Escherichia coli ygbI Uncharacterized HTH-type transcriptional regulator YgbI

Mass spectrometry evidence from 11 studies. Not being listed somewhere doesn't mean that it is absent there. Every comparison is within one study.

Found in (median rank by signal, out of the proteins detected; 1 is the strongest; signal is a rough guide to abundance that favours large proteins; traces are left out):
cultured cells	rank 1300 of 2200 (7 studies, 1100 to 1700)
cultured cells (Escherichia coli with Escherichia virus T7)	rank 1600 of 2700 (1 study)

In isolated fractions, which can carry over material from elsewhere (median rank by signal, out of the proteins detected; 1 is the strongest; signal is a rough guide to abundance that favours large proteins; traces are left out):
cultured cells, soluble high molecular weight fraction	rank 460 of 1800 (1 study)

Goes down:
Escherichia coli K-12 MG1655 cells grown in Gutnick minimal medium and nitrogen-starved for 24 h | hfq deletion vs wild type | 1.4x (n=3)
Escherichia coli ATCC 25922 grown to early stationary phase in Mueller-Hinton broth | nitroxoline-resistant mutant M1 vs wild type | 2x (n=4)

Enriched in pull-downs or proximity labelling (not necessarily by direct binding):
DNA pull-downs from whole-cell extracts of Escherichia coli MG1655 grown in LB medium | cstA promoter DNA pull-down vs control coding-sequence DNA pull-down | quantified only in cstA promoter (n=3)
soluble lysate of Escherichia coli on Ni-NTA columns | Resc4 pull-down vs column without bait | quantified only in Resc4 bait (n=2)